MLYCD Malonyl-CoA decarboxylase, mitochondrial in Homo sapiens (entries 1 to 223 of 447)

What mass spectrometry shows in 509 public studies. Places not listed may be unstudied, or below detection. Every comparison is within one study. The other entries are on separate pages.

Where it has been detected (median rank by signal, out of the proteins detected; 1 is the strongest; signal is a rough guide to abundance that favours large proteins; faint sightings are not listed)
left ventricle	rank 470 of 5000 (5 studies, 410 to 1200)
cardiac microtissue	rank 420 of 3300 (1 study)
interventricular septum	rank 550 of 5400 (1 study)
myocardium	rank 460 of 2800 (1 study)
left atrium	rank 670 of 5300 (1 study)
kidney tubulointerstitium	rank 770 of 6800 (1 study)
left ventricle myocardium	rank 510 of 2700 (2 studies, 370 to 650)
liver spheroids	rank 590 of 3700 (2 studies, 540 to 640)
heart left ventricle	rank 550 of 3100 (5 studies, 400 to 1100)
right atrium	rank 760 of 5200 (2 studies, 680 to 830)
2-cell embryo	rank 840 of 6100 (1 study)
entorhinal cortex	rank 800 of 4800 (1 study)
germinal vesicle oocytes	rank 910 of 6000 (1 study)
hepatocytes	rank 710 of 3500 (7 studies, 510 to 980)
oocytes	rank 520 of 1900 (1 study)
retinal pigment epithelium	rank 1100 of 7100 (1 study)
liver	rank 880 of 4700 (20 studies, middle half 740 to 1100)
OE33 cells	rank 1000 of 5500 (1 study)
iPSC-derived neural stem cells (Homo sapiens with Zika virus)	rank 540 of 1500 (1 study)
right atrial appendage	rank 900 of 3900 (1 study)
primary hepatocytes	rank 1000 of 4900 (3 studies, 880 to 1100)
kidney tubules	rank 1100 of 5000 (1 study)
proximal tubular epithelial cells	rank 1300 of 6400 (1 study)
kidney cortex	rank 1100 of 4600 (2 studies, 1000 to 1100)
right ventricle myocardium	rank 810 of 2600 (1 study)
kidney	rank 1100 of 3900 (5 studies, 710 to 1700)
GSC456 glioblastoma stem cells	rank 1400 of 7000 (1 study)
hepatocyte spheroids	rank 980 of 3200 (3 studies, 940 to 1000)
adrenal gland	rank 1400 of 6300 (3 studies, 1100 to 1500)
heart	rank 920 of 2800 (5 studies, 520 to 960)
blastocyst	rank 1400 of 5800 (1 study)
pancreatic neuroendocrine neoplasm	rank 1700 of 7000 (1 study)
adipocytes	rank 1300 of 3700 (2 studies, 580 to 2000)
jejunal enterocytes	rank 1600 of 6200 (1 study)
occipital artery	rank 1400 of 4200 (1 study)
iPSC-derived retinal pigment epithelium	rank 1900 of 7600 (1 study)
iPSC-derived cardiomyocytes	rank 1700 of 6000 (7 studies, 1200 to 3600)
RCC4 cells	rank 1800 of 6300 (1 study)
soleus muscle	rank 1500 of 4700 (2 studies)
CD4+ T cells	rank 2000 of 7700 (1 study)
substantia nigra	rank 1700 of 5000 (2 studies, 1400 to 2000)
exocrine pancreas parenchyma	rank 1200 of 2500 (1 study)
valve interstitial cells	rank 2100 of 7600 (1 study)
skeletal muscle	rank 1400 of 3400 (6 studies, 1100 to 2500)
iPSC-derived cardioids	rank 1700 of 4600 (1 study)
HepaRG cells	rank 1200 of 2200 (3 studies, 1100 to 1400)
MCF7 and T47D cells	rank 2200 of 7400 (1 study)
type 2 skeletal muscle fibers	rank 1100 of 1900 (1 study)
lymphoma cell lines	rank 2500 of 9100 (1 study)
B cells	rank 1800 of 4900 (2 studies, 1600 to 2000)
pancreas	rank 2000 of 5400 (4 studies, 1700 to 2300)
patient-derived tumoroids	rank 2200 of 6600 (1 study)
subcutaneous adipose tissue	rank 1700 of 3900 (1 study)
thoracic aorta	rank 2200 of 6800 (1 study)
prefrontal cortex	rank 2500 of 8500 (1 study)
sperm	rank 1900 of 5000 (4 studies, 1800 to 2200)
T-REx-293 cells	rank 2600 of 8900 (1 study)
intestine	rank 1400 of 2600 (1 study)
jejunal mucosa	rank 2200 of 6400 (1 study)
temporal artery	rank 1800 of 4200 (1 study)
Ishikawa cells	rank 1800 of 3900 (1 study)
Purkinje cells	rank 1700 of 3400 (1 study)
CA1 region of hippocampus	rank 2100 of 5300 (1 study)
DAOY cells	rank 2400 of 7000 (1 study)
C3A cells	rank 1700 of 3400 (1 study)
microglia	rank 2500 of 7200 (1 study)
muscle-tendon tissue	rank 1600 of 3000 (1 study)
pancreatic cancer cells	rank 2300 of 5900 (2 studies, 1700 to 2900)
bile duct	rank 2000 of 4600 (1 study)
N/TERT-1 keratinocytes	rank 2500 of 6900 (1 study)
MCF-7 cells	rank 2400 of 6400 (19 studies, middle half 2100 to 3500)
GP2d cells	rank 2500 of 6700 (1 study)
jejunal enteroids	rank 2500 of 6700 (1 study)
leukemic stem/progenitor cells	rank 2700 of 7800 (1 study)
cardiac organoids	rank 2200 of 5200 (2 studies, 1700 to 2800)
renal proximal tubular epithelial cells	rank 2700 of 7500 (1 study)
AML blasts	rank 2400 of 5800 (2 studies, 2200 to 2500)
colorectal cancer organoids	rank 2500 of 6300 (2 studies, 2300 to 2700)
SW1463 cells	rank 2900 of 8600 (1 study)
1321N1 cells	rank 3300 of 11000 (1 study)
pancreatic islets	rank 2400 of 5800 (2 studies, 2300 to 2600)
LS1034 cells	rank 2900 of 7900 (1 study)
LNCaP cells	rank 2500 of 6000 (7 studies, 910 to 3900)
myospheres	rank 1600 of 2500 (1 study)
enteroids	rank 2600 of 6300 (1 study)
renal proximal tubular epithelial cells (Homo sapiens with BK polyomavirus)	rank 2800 of 7500 (1 study)
acute myeloid leukemia cells	rank 2100 of 4300 (1 study)
BT-20 cells	rank 3000 of 8100 (1 study)
brown adipocytes	rank 1800 of 3100 (1 study)
Merkel cell carcinoma xenograft tumor (Homo sapiens with Mus musculus)	rank 3500 of 11000 (1 study)
frontal cortex	rank 2500 of 5500 (2 studies, 2400 to 2600)
liver metastasis	rank 2800 of 7000 (1 study)
pelvis bone marrow	rank 2500 of 5500 (1 study)
memory T cells	rank 2600 of 5500 (1 study)
colon mucosa	rank 2300 of 4600 (2 studies, 2000 to 2600)
exocrine pancreas	rank 2600 of 5800 (2 studies, 2200 to 3100)
Caco-2 cells	rank 2700 of 6000 (4 studies, 1900 to 4300)
thyroid gland	rank 2200 of 4000 (1 study)
temporal cortex	rank 2400 of 4800 (2 studies, 2400 to 2500)
mitral valve	rank 1900 of 3000 (1 study)
naive T cells	rank 2600 of 5400 (1 study)
MV4-11 cells	rank 3000 of 7000 (4 studies, 2200 to 3800)
HT-29 cells	rank 3400 of 9100 (3 studies, 2500 to 5500)
breast tumor	rank 2900 of 6700 (1 study)
chronic lymphocytic leukemia cells	rank 2200 of 3800 (3 studies, 1900 to 2500)
cervical squamous cell carcinoma cells	rank 2900 of 6300 (1 study)
perirhinal cortex	rank 2500 of 4900 (1 study)
LS180 cells	rank 3700 of 11000 (1 study)
MOLM-13 cells	rank 3100 of 7600 (2 studies, 2400 to 3900)
peripheral blood leukemia cells	rank 2700 of 5600 (3 studies, 2600 to 3000)
melanoma	rank 3100 of 7400 (2 studies, 1300 to 5000)
RKO cells	rank 3000 of 6600 (2 studies, 2400 to 3500)
A549-ACE2 cells (Homo sapiens with Severe acute respiratory syndrome-related coronavirus)	rank 2500 of 4800 (1 study)
mobilized peripheral blood CD34+ cells	rank 3300 of 8300 (1 study)
DLD-1 cells	rank 3200 of 7800 (4 studies, 2700 to 4300)
LGG275 astrocytoma cells	rank 2700 of 5300 (1 study)
AML cells	rank 2900 of 6000 (3 studies, 2100 to 4200)
T47D cells	rank 2800 of 5700 (4 studies, 2100 to 3100)
hippocampal graft (Homo sapiens with Mus musculus)	rank 3200 of 7600 (1 study)
HepG2 cells	rank 3300 of 7700 (13 studies, middle half 2400 to 4200)
iPSC-derived neural cells	rank 3400 of 8300 (1 study)
KBM-7 cells	rank 3200 of 7500 (1 study)
cultured adipocytes	rank 2900 of 6000 (1 study)
KYSE-270 cells	rank 3400 of 8300 (1 study)
occipital cortex	rank 2300 of 3800 (1 study)
lung	rank 3500 of 8800 (3 studies, 3000 to 5600)
A549 cells (Homo sapiens with Influenza A virus)	rank 3500 of 8600 (3 studies, 2900 to 4300)
SK-MEL-28 cells	rank 3900 of 11000 (1 study)
skeletal muscle myotubes	rank 2200 of 3300 (1 study)
cerebral cortex	rank 2800 of 5500 (4 studies, 2300 to 3700)
OV231 cells	rank 3200 of 7200 (1 study)
22Rv1 cells	rank 2900 of 5900 (2 studies, 1500 to 4400)
Caco-2 cells (Homo sapiens with Severe acute respiratory syndrome coronavirus 2)	rank 3300 of 7400 (1 study)
paraganglioma	rank 2300 of 3500 (1 study)
skeletal muscle fibers	rank 2200 of 3200 (1 study)
bone marrow plasma cells	rank 3000 of 5900 (1 study)
hippocampus	rank 2800 of 5000 (2 studies, 2300 to 3200)
colon goblet cells	rank 3200 of 6800 (1 study)
hepatic stellate cells	rank 3100 of 6400 (1 study)
brainstem	rank 2500 of 4000 (1 study)
KM12C cells	rank 3200 of 6800 (1 study)
urothelial cells	rank 3400 of 7500 (1 study)
vertebra bone marrow	rank 2900 of 5400 (1 study)
granulosa cells	rank 2600 of 4600 (3 studies, 2300 to 3700)
urothelial cells (Homo sapiens with BK polyomavirus)	rank 3400 of 7500 (1 study)
iPSC-derived cortical neurons	rank 2700 of 4600 (1 study)
MEL202 R625G-DEG cells	rank 3500 of 7900 (1 study)
iPSC-derived cardiac cells	rank 3300 of 6800 (1 study)
MKL-1 cells (Homo sapiens with Merkel cell polyomavirus)	rank 2500 of 3900 (1 study)
A549-ACE2 cells (Homo sapiens with Severe acute respiratory syndrome coronavirus 2)	rank 2700 of 4800 (1 study)
colorectal tumor	rank 3100 of 6100 (3 studies, 2600 to 4300)
MDA-MB-468 cells	rank 3100 of 6200 (4 studies, 2600 to 3700)
skin tumor	rank 3200 of 6500 (1 study)
parietal cortex	rank 2400 of 3700 (1 study)
monocyte-derived mature dendritic cells (Homo sapiens with Human alphaherpesvirus 2)	rank 2500 of 3900 (1 study)
craniopharyngioma	rank 2400 of 3600 (1 study)
cortical organoids	rank 3000 of 5500 (2 studies, 2600 to 3300)
colorectal adenoma	rank 2900 of 5200 (2 studies, 2700 to 3200)
cerebellum	rank 2500 of 3700 (1 study)
EBC-1 cells	rank 3400 of 7100 (1 study)
lung tumor	rank 3300 of 6600 (3 studies, 2200 to 3500)
Huh7 cells (Homo sapiens with SARS coronavirus)	rank 3300 of 6500 (1 study)
HaCaT cells	rank 3900 of 9000 (2 studies, 3000 to 4700)
induced hepatocytes	rank 3100 of 5900 (1 study)
colon	rank 2700 of 4400 (3 studies, 2500 to 3800)
Calu-3 cells (Homo sapiens with Severe acute respiratory syndrome coronavirus 2)	rank 3500 of 7400 (3 studies, 3000 to 4800)
mature monocyte-derived dendritic cells (Homo sapiens with human herpesvirus 1)	rank 2500 of 3800 (1 study)
CD34+ hematopoietic stem/progenitor cells	rank 3400 of 7000 (1 study)
MCF10A cells	rank 3500 of 7400 (3 studies, 3000 to 5100)
intestinal epithelial cell monolayers	rank 3000 of 5500 (1 study)
Huh7 cells (Homo sapiens with MERS coronavirus)	rank 3400 of 6900 (1 study)
BT-474 cells	rank 3100 of 5600 (3 studies, 2200 to 3300)
SiHa cells (Homo sapiens with Human papillomavirus type 16)	rank 2600 of 3900 (1 study)
induced neurons	rank 3900 of 8700 (2 studies, 3400 to 4300)
pheochromocytoma cells	rank 2500 of 3600 (1 study)
KM12SM cells	rank 3400 of 6700 (1 study)
white matter	rank 3500 of 6900 (1 study)
WaGa cells (Homo sapiens with Merkel cell polyomavirus)	rank 2600 of 4000 (1 study)
peripheral blood AML blasts	rank 3100 of 5500 (1 study)
ovarian carcinoma	rank 2800 of 4400 (1 study)
mature monocyte-derived dendritic cells (Homo sapiens with human herpesvirus 2)	rank 2600 of 3800 (1 study)
NB1 cells	rank 3900 of 8300 (2 studies, 3500 to 4300)
iPSC-derived microglia	rank 3500 of 6700 (2 studies, 2800 to 4200)
VCaP cells	rank 3600 of 7100 (1 study)
LS174T cells	rank 3300 of 6000 (1 study)
CD4+CCR6+ T cells	rank 3000 of 5000 (1 study)
iPSC-derived neurons	rank 3600 of 6900 (5 studies, 2100 to 4600)
rectal cancer	rank 2700 of 4000 (1 study)
skull bone marrow	rank 2800 of 4300 (1 study)
U-87 MG cells	rank 3800 of 7900 (2 studies, 2900 to 4700)
kidney tubular epithelial cells	rank 4100 of 9200 (1 study)
monocyte-derived mature dendritic cells (Homo sapiens with Human alphaherpesvirus 1)	rank 2700 of 3900 (1 study)
HFFF-TERT fibroblasts (Homo sapiens with Human betaherpesvirus 5)	rank 3800 of 7800 (1 study)
brain	rank 3000 of 4900 (4 studies, 2300 to 3800)
cultured cancer cells	rank 4000 of 8300 (1 study)
skin fibroblasts	rank 3700 of 7300 (2 studies, 2100 to 5300)
TT cells	rank 3900 of 8100 (1 study)
THP-1 macrophages (Homo sapiens with Vaccinia virus)	rank 3700 of 7200 (1 study)
A549-hACE2 cells	rank 3600 of 6700 (1 study)
A549-hACE2 cells (Homo sapiens with Severe acute respiratory syndrome coronavirus 2)	rank 3600 of 6700 (1 study)
peripheral blood mononuclear cells	rank 3500 of 6100 (4 studies, 1900 to 4100)
SK-N-BE(2) cells	rank 3400 of 5700 (2 studies, 2500 to 4300)
metastatic pancreatic ductal adenocarcinoma tumor	rank 3800 of 7000 (1 study)
Calu-3 cells	rank 3900 of 7400 (2 studies, 3000 to 4800)
iPSC-derived dopaminergic neurons	rank 4200 of 8800 (1 study)
iPSC-derived endothelial cells	rank 3700 of 6700 (1 study)
iPSC-derived macrophages	rank 3300 of 5300 (3 studies, 2400 to 3800)
pancreatic tumor	rank 4100 of 8200 (2 studies, 3700 to 4600)
SW480 cells	rank 3900 of 7400 (6 studies, 3400 to 4800)
fibroblasts (Homo sapiens with Human betaherpesvirus 5)	rank 3800 of 6900 (1 study)
A549-ACE2 cells	rank 3000 of 4300 (1 study)
pancreatic stroma	rank 3300 of 5300 (1 study)
NCI-H660 cells	rank 4500 of 9500 (1 study)
IMR-90 cells	rank 4200 of 8500 (1 study)
HEK293 cells	rank 3900 of 7300 (13 studies, middle half 3400 to 4900)
JJN-3 cells	rank 4200 of 8400 (1 study)
Hs 578T cells	rank 3500 of 5600 (2 studies, 3400 to 3500)
MIA PaCa-2 cells	rank 3800 of 6900 (4 studies, 3200 to 5300)
SK-MEL-2 cells	rank 3800 of 6600 (1 study)
THP-1 cells	rank 3600 of 6000 (3 studies, 2800 to 4700)
OCI-Ly1 cells	rank 4100 of 7900 (1 study)
cancer cell lines	rank 3800 of 6600 (1 study)
LNCaP AI cells	rank 3800 of 6700 (1 study)